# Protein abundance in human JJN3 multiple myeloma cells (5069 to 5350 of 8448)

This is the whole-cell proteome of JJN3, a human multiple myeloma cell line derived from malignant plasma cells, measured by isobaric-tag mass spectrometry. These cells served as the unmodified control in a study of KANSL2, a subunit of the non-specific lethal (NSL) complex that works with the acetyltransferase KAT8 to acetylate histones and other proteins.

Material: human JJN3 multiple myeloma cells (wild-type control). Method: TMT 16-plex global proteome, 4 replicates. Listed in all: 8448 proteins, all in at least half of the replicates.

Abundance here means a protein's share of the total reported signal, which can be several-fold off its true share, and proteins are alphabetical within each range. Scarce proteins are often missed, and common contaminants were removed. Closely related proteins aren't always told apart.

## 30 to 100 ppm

| symbol | description |
| --- | --- |
| ABCA2 | ATP-binding cassette sub-family A member 2 |
| ABCA3 | Phospholipid-transporting ATPase ABCA3 |
| ABCB8 | Mitochondrial potassium channel ATP-binding subunit |
| ABHD14A-ACY1 | Aminoacylase-1 |
| ABRAXAS1 | BRCA1-A complex subunit Abraxas 1 |
| ACTR3B | Actin-related protein 3B |
| ACTR6 | Actin-related protein 6 |
| AGAP1 | Arf-GAP with GTPase, ANK repeat and PH domain-containing protein 1 |
| ALG2 | Alpha-1,3/1,6-mannosyltransferase ALG2 |
| ALKBH1 | Nucleic acid dioxygenase ALKBH1 |
| ANKRD13A | Ankyrin repeat domain-containing protein 13A |
| ANO8 | Anoctamin-8 |
| ARFRP1 | ADP-ribosylation factor-related protein 1 |
| ARGLU1 | Arginine and glutamate-rich protein 1 |
| ARHGEF11 | Rho guanine nucleotide exchange factor 11 |
| ARID5B | AT-rich interactive domain-containing protein 5B |
| ARL2BP | ADP-ribosylation factor-like protein 2-binding protein |
| ARRB1 | Beta-arrestin-1 |
| ASS1 | Argininosuccinate synthase |
| ATG4A | Cysteine protease ATG4A |
| ATP6V1G2 | V-type proton ATPase subunit G 2 |
| BACH2 | Transcription regulator protein BACH2 |
| BLOC1S4 | Biogenesis of lysosome-related organelles complex 1 subunit 4 |
| BMP1 | Bone morphogenetic protein 1 |
| BUD31 | Protein BUD31 homolog |
| C1GALT1 | Glycoprotein-N-acetylgalactosamine 3-beta-galactosyltransferase 1 |
| CAMKK2 | Calcium/calmodulin-dependent protein kinase kinase 2 |
| CARD11 | Caspase recruitment domain-containing protein 11 |
| CBX6 | Chromobox protein homolog 6 |
| CCDC85C | Coiled-coil domain-containing protein 85C |
| CCNA2 | Cyclin-A2 |
| CDC45 | Cell division control protein 45 homolog |
| CDH2 | Cadherin-2 |
| CDKN2AIPNL | CDKN2AIP N-terminal-like protein |
| CDON | Cell adhesion molecule-related/down-regulated by oncogenes |
| CECR2 | Chromatin remodeling regulator CECR2 |
| CEP164 | Centrosomal protein of 164 kDa |
| CEP57 | Centrosomal protein of 57 kDa |
| CETN2 | Centrin-2 |
| CHAC2 | Glutathione-specific gamma-glutamylcyclotransferase 2 |
| CHKB | Choline/ethanolamine kinase |
| CHN2 | Beta-chimaerin |
| CIAO3 | Cytosolic iron-sulfur assembly component 3 |
| CIB1 | Calcium and integrin-binding protein 1 |
| CLCN2 | Chloride channel protein 2 |
| CMC2 | COX assembly mitochondrial protein 2 homolog |
| CNPY4 | Protein canopy homolog 4 |
| CNST | Consortin |
| CNTRL | Centriolin |
| COA6 | Cytochrome c oxidase assembly factor 6 homolog |
| COMMD10 | COMM domain containing 10 |
| COMMD4 | COMM domain-containing protein 4 |
| COMMD6 | COMM domain-containing protein 6 |
| CTNNB1 | Catenin beta-1 |
| CTSB | Cathepsin B |
| D2HGDH | D-2-hydroxyglutarate dehydrogenase, mitochondrial |
| DCAF15 | DDB1- and CUL4-associated factor 15 |
| DET1 | DET1 homolog |
| DNAJB14 | DnaJ homolog subfamily B member 14 |
| DNAJC5 | DnaJ homolog subfamily C member 5 |
| DPYSL5 | Dihydropyrimidinase-related protein 5 |
| DTWD1 | tRNA-uridine aminocarboxypropyltransferase 1 |
| DYNLL2 | Dynein light chain 2, cytoplasmic |
| EDEM1 | ER degradation-enhancing alpha-mannosidase-like protein 1 |
| EDNRB | Endothelin receptor type B |
| EEF1E1 | Eukaryotic translation elongation factor 1 epsilon-1 |
| EIF1AD | Probable RNA-binding protein EIF1AD |
| EIF4EBP1 | Eukaryotic translation initiation factor 4E-binding protein 1 |
| ELF2 | ETS-related transcription factor Elf-2 |
| EMC4 | ER membrane protein complex subunit 4 |
| EMC8 | ER membrane protein complex subunit 8 |
| ERGIC1 | Endoplasmic reticulum-Golgi intermediate compartment protein 1 |
| ERVK3-1 | Endogenous retrovirus group K3 member 1 |
| EXOSC1 | Exosome complex component CSL4 |
| FAR1 | Fatty acyl-CoA reductase 1 |
| FARS2 | Phenylalanine--tRNA ligase, mitochondrial |
| FASTKD3 | FAST kinase domain-containing protein 3, mitochondrial |
| FGFR1OP2 | FGFR1 oncogene partner 2 |
| FHL1 | Four and a half LIM domains protein 1 |
| FOXO1 | Forkhead box protein O1 |
| FTSJ1 | tRNA (cytidine(32)/guanosine(34)-2'-O)-methyltransferase |
| GEMIN2 | Gem-associated protein 2 |
| GNB1 | Guanine nucleotide-binding protein G(I)/G(S)/G(T) subunit beta-1 |
| GON7 | EKC/KEOPS complex subunit GON7 |
| GPR89A/GPR89B | Golgi pH regulator A |
| GRAMD1A | Protein Aster-A |
| GSTCD | Glutathione S-transferase C-terminal domain-containing protein |
| GUCY1A1 | Guanylate cyclase soluble subunit alpha-1 |
| HAX1 | HCLS1-associated protein X-1 |
| HPSE | Heparanase |
| HS3ST3B1/HS3ST3A1 | Heparan sulfate glucosamine 3-O-sulfotransferase 3B1 |
| HSD17B11 | Estradiol 17-beta-dehydrogenase 11 |
| HUS1 | Checkpoint protein HUS1 |
| ICAM2 | Intercellular adhesion molecule 2 |
| IPO13 | Importin-13 |
| ISOC2 | Isochorismatase domain-containing protein 2 |
| ITGA2 | Integrin alpha-2 |
| ITM2A | Integral membrane protein 2A |
| IVD | Isovaleryl-CoA dehydrogenase, mitochondrial |
| KCNQ5 | Potassium voltage-gated channel subfamily KQT member 5 |
| KDM4C | Lysine-specific demethylase 4C |
| KHNYN | Protein KHNYN |
| KIAA0513 | Uncharacterized protein KIAA0513 |
| KIAA1191 | Putative monooxygenase p33MONOX |
| KLF16 | Krueppel-like factor 16 |
| KLHDC4 | Kelch domain-containing protein 4 |
| KLHL7 | Kelch-like protein 7 |
| KTI12 | Protein KTI12 homolog |
| L3MBTL2 | Lethal(3)malignant brain tumor-like protein 2 |
| LIN7C | Protein lin-7 homolog C |
| LYSMD1 | LysM and putative peptidoglycan-binding domain-containing protein 1 |
| MAEA | E3 ubiquitin-protein transferase MAEA |
| MB21D2 | Nucleotidyltransferase MB21D2 |
| MED10 | Mediator of RNA polymerase II transcription subunit 10 |
| MED20 | Mediator of RNA polymerase II transcription subunit 20 |
| METTL5 | rRNA N(6)-adenosine-methyltransferase METTL5 |
| MFGE8 | Lactadherin |
| MFN1 | Mitofusin-1 |
| MFSD10 | Major facilitator superfamily domain-containing protein 10 |
| MGAT3 | Beta-1,4-mannosyl-glycoprotein 4-beta-N-acetylglucosaminyltransferase |
| MIS12 | Protein MIS12 homolog |
| MMTAG2 | Multiple myeloma tumor-associated protein 2 |
| MNAT1 | CDK-activating kinase assembly factor MAT1 |
| MND1 | Meiotic nuclear division protein 1 homolog |
| MPZL1 | Myelin protein zero-like protein 1 |
| MRPL30 | Large ribosomal subunit protein uL30m |
| MRPL33 | Large ribosomal subunit protein bL33m |
| MRPL42 | Large ribosomal subunit protein mL42 |
| MRPL55 | Large ribosomal subunit protein mL55 |
| MRPL9 | Large ribosomal subunit protein bL9m |
| MRPS18A | Large ribosomal subunit protein mL66 |
| MRPS6 | Small ribosomal subunit protein bS6m |
| MT-ND1 | NADH-ubiquinone oxidoreductase chain 1 |
| MTA3 | Metastasis-associated protein MTA3 |
| MTERF4 | Transcription termination factor 4, mitochondrial |
| MTIF3 | Translation initiation factor IF-3, mitochondrial |
| NAA80 | N-alpha-acetyltransferase 80 |
| NAGPA | N-acetylglucosamine-1-phosphodiester alpha-N-acetylglucosaminidase |
| NCAPH2 | Condensin-2 complex subunit H2 |
| NCK2 | Cytoplasmic protein NCK2 |
| NCOA7 | Nuclear receptor coactivator 7 |
| NEK4 | Serine/threonine-protein kinase Nek4 |
| NFATC2IP | NFATC2-interacting protein |
| NHLRC3 | NHL repeat-containing protein 3 |
| NIT1 | Deaminated glutathione amidase |
| NKIRAS2 | NF-kappa-B inhibitor-interacting Ras-like protein 2 |
| NMT2 | Glycylpeptide N-tetradecanoyltransferase 2 |
| NPNT | Nephronectin |
| NSMCE1 | Non-structural maintenance of chromosomes element 1 homolog |
| NUBPL | Iron-sulfur cluster transfer protein NUBPL |
| NUDT9 | ADP-ribose pyrophosphatase, mitochondrial |
| OFD1 | Centriole and centriolar satellite protein OFD1 |
| OGFOD3 | 2-oxoglutarate and iron-dependent oxygenase domain-containing protein 3 |
| PCSK6 | Proprotein convertase subtilisin/kexin type 6 |
| PDGFRL | Platelet-derived growth factor receptor-like protein |
| PFKFB3 | 6-phosphofructo-2-kinase/fructose-2,6-bisphosphatase 3 |
| PGS1 | CDP-diacylglycerol--glycerol-3-phosphate 3-phosphatidyltransferase, mitochondrial |
| PI4K2A | Phosphatidylinositol 4-kinase type 2-alpha |
| PIAS1 | E3 SUMO-protein ligase PIAS1 |
| PIGO | GPI ethanolamine phosphate transferase 3, catalytic subunit |
| PIP4K2C | Phosphatidylinositol 5-phosphate 4-kinase type-2 gamma |
| PISD | Phosphatidylserine decarboxylase proenzyme, mitochondrial |
| PITPNC1 | Cytoplasmic phosphatidylinositol transfer protein 1 |
| PLCL2 | Inactive phospholipase C-like protein 2 |
| PLEKHG2 | Pleckstrin homology domain-containing family G member 2 |
| PMF1 | Polyamine-modulated factor 1 |
| PNPLA8 | Calcium-independent phospholipase A2-gamma |
| PODXL2 | Podocalyxin-like protein 2 |
| PPFIBP2 | Liprin-beta-2 |
| PPP1R9A | Neurabin-1 |
| PPP2R5E | Serine/threonine-protein phosphatase 2A 56 kDa regulatory subunit epsilon isoform |
| PRKAG1 | 5'-AMP-activated protein kinase subunit gamma-1 |
| PRKAR2B | cAMP-dependent protein kinase type II-beta regulatory subunit |
| PSMA2 | Proteasome subunit alpha type-2 |
| PSMB9 | Proteasome subunit beta type-9 |
| PSMD10 | 26S proteasome non-ATPase regulatory subunit 10 |
| PTPRK | Receptor-type tyrosine-protein phosphatase kappa |
| PTRHD1 | Putative peptidyl-tRNA hydrolase PTRHD1 |
| PUS10 | tRNA pseudouridine synthase Pus10 |
| PUSL1 | tRNA pseudouridine synthase-like 1 |
| QPCTL | Glutaminyl-peptide cyclotransferase-like protein |
| RAI14 | Ankycorbin |
| RASSF4 | Ras association domain-containing protein 4 |
| RCE1 | CAAX prenyl protease 2 |
| RDH11 | Retinol dehydrogenase 11 |
| RGS19 | Regulator of G-protein signaling 19 |
| RIPOR1 | Rho family-interacting cell polarization regulator 1 |
| RLIM | E3 ubiquitin-protein ligase RLIM |
| RMDN2 | Regulator of microtubule dynamics protein 2 |
| RMND1 | Required for meiotic nuclear division protein 1 homolog |
| RPF1 | Ribosome production factor 1 |
| RPP25L | Ribonuclease P protein subunit p25-like protein |
| RRP36 | Ribosomal RNA processing protein 36 homolog |
| RTN4RL2 | Reticulon-4 receptor-like 2 |
| SCAMP4 | Secretory carrier-associated membrane protein 4 |
| SCO2 | Protein SCO2 homolog, mitochondrial |
| SELENOK | Selenoprotein K |
| SEMA4B | Semaphorin-4B |
| SERPINI1 | Neuroserpin |
| SF3B5 | Splicing factor 3B subunit 5 |
| SGSH | N-sulphoglucosamine sulphohydrolase |
| SH2D3C | SH2 domain-containing protein 3C |
| SH3RF1 | E3 ubiquitin-protein ligase SH3RF1 |
| SIAE | Sialate O-acetylesterase |
| SIRT3 | NAD-dependent protein deacetylase sirtuin-3, mitochondrial |
| SLAIN1 | SLAIN motif-containing protein 1 |
| SLC12A7 | Solute carrier family 12 member 7 |
| SLC20A1 | Sodium-dependent phosphate transporter 1 |
| SLC25A15 | Mitochondrial ornithine transporter 1 |
| SLC25A25 | Mitochondrial adenyl nucleotide antiporter SLC25A25 |
| SLC39A8 | Metal cation symporter ZIP8 |
| SLC5A3 | Sodium/myo-inositol cotransporter |
| SLC5A6 | Sodium-dependent multivitamin transporter |
| SLC7A5 | Large neutral amino acids transporter small subunit 1 |
| SMAD2 | Mothers against decapentaplegic homolog 2 |
| SNX12 | Sorting nexin-12 |
| SP3 | Transcription factor Sp3 |
| SRXN1 | Sulfiredoxin-1 |
| STX7 | Syntaxin-7 |
| STXBP4 | Syntaxin-binding protein 4 |
| SYBU | Syntabulin |
| TADA2B | Transcriptional adapter 2-beta |
| TAF6L | TAF6-like RNA polymerase II p300/CBP-associated factor-associated factor 65 kDa subunit 6L |
| TANK | TRAF family member-associated NF-kappa-B activator |
| TARBP2 | RISC-loading complex subunit TARBP2 |
| TBC1D17 | TBC1 domain family member 17 |
| TBC1D24 | TBC1 domain family member 24 |
| TCEAL1 | Transcription elongation factor A protein-like 1 |
| TECPR2 | Tectonin beta-propeller repeat-containing protein 2 |
| TFAP4 | Transcription factor AP-4 |
| TMEM109 | Voltage-gated monoatomic cation channel TMEM109 |
| TMEM161A | Transmembrane protein 161A |
| TMEM179B | Transmembrane protein 179B |
| TMEM192 | Transmembrane protein 192 |
| TMEM33 | Transmembrane protein 33 |
| TMSB10 | Thymosin beta-10 |
| TMTC3 | Protein O-mannosyl-transferase TMTC3 |
| TOP1MT | DNA topoisomerase I, mitochondrial |
| TOR1B | Torsin-1B |
| TPST1 | Protein-tyrosine sulfotransferase 1 |
| TRAF7 | E3 ubiquitin-protein ligase TRAF7 |
| TRAPPC3 | Trafficking protein particle complex subunit 3 |
| TRAPPC4 | Trafficking protein particle complex subunit 4 |
| TRIM38 | E3 ubiquitin-protein ligase TRIM38 |
| TRMT10A | tRNA methyltransferase 10 homolog A |
| TSEN15 | tRNA-splicing endonuclease subunit Sen15 |
| TSEN2 | tRNA-splicing endonuclease subunit Sen2 |
| TTN | Titin |
| TYSND1 | Peroxisomal leader peptide-processing protease |
| UBA52 | Ubiquitin-ribosomal protein eL40 fusion protein |
| UBE2E1 | Ubiquitin-conjugating enzyme E2 E1 |
| UBE2R2 | Ubiquitin-conjugating enzyme E2 R2 |
| UBE2T | Ubiquitin-conjugating enzyme E2 T |
| UNC93B1 | Protein unc-93 homolog B1 |
| USP32 | Ubiquitin carboxyl-terminal hydrolase 32 |
| UTP11 | Probable U3 small nucleolar RNA-associated protein 11 |
| UXS1 | UDP-glucuronic acid decarboxylase 1 |
| VGLL4 | Transcription cofactor vestigial-like protein 4 |
| VPS26B | Vacuolar protein sorting-associated protein 26B |
| VPS29 | Vacuolar protein sorting-associated protein 29 |
| VTI1B | Vesicle transport through interaction with t-SNAREs homolog 1B |
| WASHC3 | WASH complex subunit 3 |
| WDR55 | WD repeat-containing protein 55 |
| WDR87 | WD repeat-containing protein 87 |
| WEE1 | Wee1-like protein kinase |
| WFDC2 | WAP four-disulfide core domain protein 2 |
| YEATS4 | YEATS domain-containing protein 4 |
| YIPF3 | Protein YIPF3 |
| YRDC | Threonylcarbamoyl-AMP synthase |
| ZBED4 | Zinc finger BED domain-containing protein 4 |
| ZBTB24 | Zinc finger and BTB domain-containing protein 24 |
| ZC2HC1A | Zinc finger C2HC domain-containing protein 1A |
| ZC3H12A | Endoribonuclease ZC3H12A |
| ZCCHC17 | Zinc finger CCHC domain-containing protein 17 |
| ZDHHC13 | Palmitoyltransferase ZDHHC13 |
| ZEB1 | Zinc finger E-box-binding homeobox 1 |
| ZFP64 | Zinc finger protein 64 |
| ZFYVE1 | Zinc finger FYVE domain-containing protein 1 |
| ZFYVE19 | Abscission/NoCut checkpoint regulator |
| ZFYVE9 | Zinc finger FYVE domain-containing protein 9 |
| ZNF296 | Zinc finger protein 296 |
| ZYX | Zyxin |